RNA helicase (DDX20), Gallus gallus

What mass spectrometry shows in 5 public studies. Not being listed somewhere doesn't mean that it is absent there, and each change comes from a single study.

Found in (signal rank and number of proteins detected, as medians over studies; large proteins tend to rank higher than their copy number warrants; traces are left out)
- chondrogenic micromass culture	no. 2100 of 5900 (1 study)
- midbrain	no. 2400 of 5800 (1 study)
- DT40 cells	no. 2300 of 5100 (2 studies, 2200 to 2500)
- bursa of Fabricius (Gallus gallus with Reticuloendotheliosis virus)	no. 3600 of 5600 (1 study)

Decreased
- day 15 vs day 1 of chondrogenic culture — chondrogenic micromass cultures from chicken embryonic limb bud chondroprogenitor cells — 2.1-fold (n=3)
- day 6 vs day 1 of chondrogenic culture — chondrogenic micromass cultures from chicken embryonic limb bud chondroprogenitor cells — 2-fold (n=3)